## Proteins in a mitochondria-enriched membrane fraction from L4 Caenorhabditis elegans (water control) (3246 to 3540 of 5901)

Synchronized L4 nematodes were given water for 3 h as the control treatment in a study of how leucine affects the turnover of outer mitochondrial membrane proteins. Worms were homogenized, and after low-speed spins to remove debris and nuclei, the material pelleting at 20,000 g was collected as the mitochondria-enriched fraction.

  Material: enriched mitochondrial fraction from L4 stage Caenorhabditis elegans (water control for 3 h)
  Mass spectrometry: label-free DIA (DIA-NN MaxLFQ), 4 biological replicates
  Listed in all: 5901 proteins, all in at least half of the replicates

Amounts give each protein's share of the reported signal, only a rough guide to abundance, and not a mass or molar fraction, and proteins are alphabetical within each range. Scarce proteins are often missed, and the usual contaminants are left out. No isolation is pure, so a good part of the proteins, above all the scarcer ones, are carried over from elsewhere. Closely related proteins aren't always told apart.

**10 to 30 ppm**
  algn-6 (Probable dolichyl pyrophosphate Man9GlcNAc2 alpha-1,3-glucosyltransferase)
  arl-5 (ADP-ribosylation factor-like protein 5)
  B0205.13 (NADH dehydrogenase [ubiquinone] 1 alpha subcomplex subunit 1)
  B0280.9 (U3 small nucleolar RNA-associated protein 18 homolog)
  B0379.1a
  B0395.2 (O-acyltransferase)
  B0564.7a
  bud-13 (BUD13 homolog)
  bud-31 (Protein BUD31 homolog)
  C01G10.9 (Methylthioribose-1-phosphate isomerase)
  C01G8.9c (ARID domain-containing protein)
  C06A1.2a
  C06A5.1
  C06A6.4a (N-acyl-aliphatic-L-amino acid amidohydrolase)
  C08B6.1a (Glucuronosyltransferase)
  C09F9.3e (Glutaminase)
  C09G9.1a
  C11H1.5
  C13C4.5 (MFS domain-containing protein)
  C13F10.4
  C14F5.4 (Sidoreflexin)
  C16A3.8 (THO complex subunit 2)
  C16C2.2a
  C18A11.1
  C18E9.10a (Vesicle transport protein)
  C23G10.8 (NADAR domain-containing protein)
  C23H4.7 (Carboxylic ester hydrolase)
  C26H9A.2a
  C27F2.10 (PCI domain-containing protein 2 homolog)
  C33H5.8 (RPAP3_C domain-containing protein)
  C34C12.5
  C35A5.6 (Uncharacterized protein C35A5.6)
  C36B1.11
  C36B1.3 (RPOLD domain-containing protein)
  C40H1.7a (Lipase_3 domain-containing protein)
  C44C1.1
  C45B2.7 (SSD domain-containing protein)
  C46F11.4 (RNA helicase)
  C47D2.2 (Cytidine deaminase)
  C50H11.15 (Cytochrome P450 family)
  C51E3.6
  catp-6 (Probable cation-transporting ATPase catp-6)
  ccct-1 (Coiled-coil and C2 domain-containing protein 1-like)
  cogc-8 (Conserved oligomeric Golgi complex subunit 8)
  col-90 (Putative cuticle collagen 90)
  coq-4 (Ubiquinone biosynthesis protein coq-4, mitochondrial)
  cpb-1 (Cytoplasmic polyadenylation element-binding protein 1)
  csc-1 (Chromosome segregation and cytokinesis defective protein 1)
  cst-1 (Serine/threonine-protein kinase cst-1)
  ctg-1 (Protein ctg-1)
  D1007.5a
  D1007.7
  D1044.1 (Uncharacterized kinase-like protein D1044.1)
  D2013.6 (GRAM domain-containing protein)
  D2023.4 (Thialysine N-epsilon-acetyltransferase)
  D2023.6 (ABC1 domain-containing protein)
  daao-1 (D-amino-acid oxidase)
  dcap-2 (m7GpppN-mRNA hydrolase dcap-2)
  dcs-1 (m7GpppX diphosphatase)
  ddx-15 (Pre-mRNA-splicing factor ATP-dependent RNA helicase ddx-15)
  dpy-28 (Condensin complex subunit 1)
  E03G2.2
  eat-17 (Rab GTPase-activating protein eat-17)
  F01F1.5 (Peptidase_S9 domain-containing protein)
  F08B4.1a (VWFA domain-containing protein)
  F08B6.3
  F08F8.9a
  F09D1.1
  F09E5.7
  F10E9.11
  F10E9.4 (Uncharacterized protein F10E9.4)
  F12F6.7 (Probable DNA polymerase delta small subunit)
  F13E6.5 (acidPPc domain-containing protein)
  F15A4.12
  F15B9.10a
  F15D4.3 (Reactive oxygen species modulator 1)
  F15E11.12a (PUD1_2 domain-containing protein)
  F18A11.2 (CRAL-TRIO domain-containing protein)
  F19F10.12 (Beta-Casp domain-containing protein)
  F20D1.2 (TBC1 domain family member 23)
  F20H11.1 (Differentially expressed in FDCP 8 homolog)
  F21G4.1 (Solute carrier organic anion transporter family member)
  F22D6.5a (Serine\/threonine-protein kinase PRP4 homolog)
  F26A3.8a (RNA-directed RNA polymerase)
  F26F4.7
  F28B3.9 (PlsC domain-containing protein)
  F28C6.6 (Suf domain-containing protein)
  F29D10.4
  F29G6.3a
  F31C3.2a (PAP-associated domain-containing protein)
  F31D4.2 (Sugar phosphate phosphatase)
  F32B6.8b (Rab-GAP TBC domain-containing protein)
  F32D8.4 (PIH1 domain-containing protein)
  F32H2.4 (WD_REPEATS_REGION domain-containing protein)
  F33E11.6b (PHD finger protein 10)
  F33G12.3
  F35E12.6 (CUB_2 domain-containing protein)
  F39H12.3 (RIIa domain-containing protein)
  F40F12.7 (Histone acetyltransferase)
  F41E6.5b (FMN hydroxy acid dehydrogenase domain-containing protein)
  F43D2.6
  F43G9.3
  F44A2.1b (NOT2_3_5 domain-containing protein)
  F44D12.1a
  F44G3.2 (Arginine kinase)
  F44G4.3
  F45G2.2a (Myosin motor domain-containing protein)
  F45H11.3
  F46A9.4 (Skp1-related protein)
  F49C12.7a (CHK domain-containing protein)
  F52C12.4a
  F52G2.2a (RSD-2 domain-containing protein)
  F52G3.1 (BAT2_N domain-containing protein)
  F53B1.2 (Sphingomyelin synthase-related 1)
  F53E10.1 (MOSC domain-containing protein)
  F53F1.3 (Aldo_ket_red domain-containing protein)
  F53H8.3 (MFS domain-containing protein)
  F54C9.6 (Mitochondrial chaperone BCS1)
  F54E4.1a (WD_REPEATS_REGION domain-containing protein)
  F55A12.3 (PIPK domain-containing protein)
  F55F3.1 (AMPKBI domain-containing protein)
  F56A3.3a
  F58G11.3a
  F58G6.1
  F59E12.1 (Bromo domain-containing protein)
  fut-1 (Alpha-(1,3)-fucosyltransferase fut-1)
  galt-1 (Beta-1,4-galactosyltransferase galt-1)
  gba-1 (Putative glucosylceramidase 1)
  gcy-28 (Receptor-type guanylate cyclase gcy-28)
  gly-13 (Putative alpha-1,3-mannosyl-glycoprotein 2-beta-N-acetylglucosaminyltransferase)
  H04J21.3a (Gamma-tubulin complex component)
  H14N18.1a (BAG domain-containing protein)
  ipla-2 (Intracellular phospholipase A2)
  K02A11.1a (ANK_REP_REGION domain-containing protein)
  K02D10.1 (Putative NipSnap protein K02D10.1)
  K02F2.1a (Dipeptidyl peptidase family member 3)
  K02G10.8a (J domain-containing protein)
  K04F10.3b
  K08H10.9
  K09F5.3 (Saposin B-type domain-containing protein)
  K11H12.4
  K12B6.1 (Piwi-like protein)
  let-858 (Pre-mRNA-splicing factor CWC22 homolog)
  lig-1 (DNA ligase 1)
  lin-10 (Protein lin-10)
  lin-13 (Zinc finger protein lin-13)
  lin-5 (Spindle apparatus protein lin-5)
  lon-3 (Cuticle collagen lon-3)
  lst-4 (Sorting nexin lst-4)
  ltah-1.1 (Aminopeptidase ltah-1.1)
  M01E11.2 (DUF1716 domain-containing protein)
  M01G12.9 (Decapping nuclease)
  M70.4a
  mab-7 (Protein male abnormal 7)
  max-2 (Serine/threonine-protein kinase max-2)
  mdt-17 (Mediator of RNA polymerase II transcription subunit 17)
  mek-1 (Dual specificity mitogen-activated protein kinase kinase mek-1)
  mfn-1 (Mitoferrin)
  mob-4 (MOB-like protein phocein)
  mog-4 (Probable pre-mRNA-splicing factor ATP-dependent RNA helicase mog-4)
  mpk-1 (Mitogen-activated protein kinase mpk-1)
  mtm-1 (Phosphatidylinositol-3,5-bisphosphate 3-phosphatase mtm-1)
  myrf-1 (Myelin regulatory factor homolog 1)
  npp-16 (Nuclear pore complex protein npp-16)
  npp-24 (Protein npp-24)
  nrde-3 (Nuclear RNAi defective-3 protein)
  num-1 (Numb-related protein 1)
  paf-2 (Platelet-activating factor acetylhydrolase homolog 2)
  pak-1 (Serine/threonine-protein kinase pak-1)
  panl-2 (PolyA-specific ribonuclease subunit panl-2)
  paxt-1 (Partner of xrn-2 protein 1)
  pcn-1 (Proliferating cell nuclear antigen)
  phg-1 (Growth arrest-specific protein 1 homolog)
  phm-2 (Pharyngeal muscle protein 2)
  pigv-1 (GPI mannosyltransferase pigv-1)
  pph-4.1 (Serine/threonine-protein phosphatase 4 catalytic subunit 1)
  pph-6 (Serine/threonine-protein phosphatase 6 catalytic subunit)
  pro-1 (Pre-rRNA-processing protein pro-1)
  R01E6.3a (Alpha-carbonic anhydrase domain-containing protein)
  R02D3.3a
  R02D3.4a (Protein asunder)
  R05G6.8 (Phosphoinositide phospholipase C)
  R07E5.8a (ATP-dependent DNA helicase II subunit 2)
  R08F11.3 (Cytochrome P450 family)
  R11.1
  R11A5.1b (AP-3 complex subunit beta)
  rle-1 (Regulation of longevity by E3 ubiquitin-protein ligase)
  rpb-6 (Probable DNA-directed RNA polymerases I, II, and III subunit RPABC2)
  rsr-2 (SRRM2 protein homolog rsr-2)
  sap-49 (Splicing factor 3B subunit 4)
  scc-2 (Nipped-B-like protein scc-2)
  sec-10 (Exocyst complex component 5)
  sec-5 (Exocyst complex component 2)
  sid-1 (Systemic RNA interference defective protein 1)
  sluh-7 (Pre-mRNA-splicing factor SLU7)
  smc-4 (Structural maintenance of chromosomes protein 4)
  snap-29 (Soluble NSF attachment protein 29)
  sptf-3 (Specificity protein transcription factor 3)
  srdf-3 (Polyprenal reductase)
  syf-2 (Pre-mRNA-splicing factor syf-2)
  T01B7.3 (Ras-related protein Rab-21)
  T01D1.3
  T01G1.4 (Alkyl transferase)
  T03F1.8b (Guanylate kinase)
  T03F6.1
  T03F7.1 (Transporter)
  T03G6.1 (Acetyltransf_18 domain-containing protein)
  T04A8.9 (J domain-containing protein)
  T04B2.3a
  T04C9.1a
  T08B1.6 (Long-chain-fatty-acid--CoA ligase)
  T09B4.2
  T10B11.6
  T10E9.4 (DX domain-containing protein)
  T10G3.6a (U6 snRNA-associated Sm-like protein LSm2)
  T13A10.10a
  T18H9.7
  T19A6.1a
  T19B10.4a
  T19C3.5 (Uncharacterized protein T19C3.5)
  T20F5.6 (RING-type domain-containing protein)
  T20G5.11
  T21F4.1
  T23G11.7b
  T23H2.3
  T24H10.3 (J domain-containing protein)
  T24H10.4
  T27D12.1a (MFS domain-containing protein)
  T28C12.2 (MFS domain-containing protein)
  tag-250 (Putative protein tag-250)
  tag-335 (Mannose-1-phosphate guanylyltransferase catalytic subunit beta)
  tgt-2 (Queuine tRNA-ribosyltransferase accessory subunit 2)
  tni-4 (Troponin I 4)
  trpa-1 (Transient receptor potential cation channel subfamily A member 1 homolog)
  ubc-18 (Ubiquitin-conjugating enzyme E2 ubc-18)
  ubxn-2 (UBX domain-containing protein 2)
  VF13D12L.3
  vps-18 (Vacuolar protein sorting-associated protein 18 homolog)
  W02A11.1 (tRNA (adenine(58)-N(1))-methyltransferase catalytic subunit TRMT61A)
  W02G9.5a (Endo\/exonuclease\/phosphatase domain-containing protein)
  W04A4.5
  W04G3.2
  W07B3.2b
  wdr-5.1 (WD repeat-containing protein wdr-5.1)
  wrt-1 (Warthog protein 1)
  wwp-1 (E3 ubiquitin-protein ligase wwp-1)
  Y106G6E.4 (Probable 5-formyltetrahydrofolate cyclo-ligase)
  Y110A2AR.3a (DUF1681 domain-containing protein)
  Y110A7A.4 (Thymidylate synthase)
  Y110A7A.6a (6PF2K domain-containing protein)
  Y110A7A.9a (WD_REPEATS_REGION domain-containing protein)
  Y111B2A.3
  Y11D7A.11 (Col_cuticle_N domain-containing protein)
  Y17G7B.11 (Arrestin_C domain-containing protein)
  Y18D10A.9 (Probable cytosolic iron-sulfur protein assembly protein CIAO1 homolog)
  Y18H1A.3e (Rap-GAP domain-containing protein)
  Y32H12A.7a (ABC1 domain-containing protein)
  Y38C1AA.11 (Thioredoxin domain-containing protein)
  Y38C1AA.14a
  Y38E10A.24
  Y38F2AL.1
  Y42H9AR.5
  Y43D4A.5b
  Y47D3A.4 (Ku domain-containing protein)
  Y47G6A.11 (DNA mismatch repair protein)
  Y48A5A.3a
  Y48G1C.9a (Sm domain-containing protein)
  Y51F10.4a (Aa_trans domain-containing protein)
  Y53F4B.31
  Y54E10BR.6 (DNA-directed RNA polymerase II subunit RPB7)
  Y54G11A.1
  Y56A3A.22 (DUF1279 domain-containing protein)
  Y57G11A.1b (LIM zinc-binding domain-containing protein)
  Y60A3A.13c (Phenylalanine--tRNA ligase)
  Y66D12A.13 (MFS domain-containing protein)
  Y67D8A.2a (Phosphorylase b kinase regulatory subunit)
  Y69A2AR.32a (KH domain-containing protein)
  Y71G12B.10 (Hydroxymethylglutaryl-CoA lyase)
  Y71H2AM.1 (Probable tRNA N6-adenosine threonylcarbamoyltransferase)
  Y71H2B.7
  Y73B6BL.27
  Y73E7A.2
  Y77E11A.1a (Phosphotransferase)
  Y95D11A.1 (39S ribosomal protein L52, mitochondrial)
  Y97E10AR.6 (BSD domain-containing protein)
  ZC168.1
  ZC410.5a
  ZK112.2a (B-box type zinc finger protein ncl-1)
  ZK484.3
  ZK632.12 (Uncharacterized protein ZK632.12)
  ZK757.4c (Palmitoyltransferase)
  ZK809.2 (Tafazzin family protein)
  ZK858.7 (tRNA (adenine(58)-N(1))-methyltransferase non-catalytic subunit TRM6)
  ZK930.1a (Non-specific serine\/threonine protein kinase)
  zyg-8 (Serine/threonine-protein kinase zyg-8)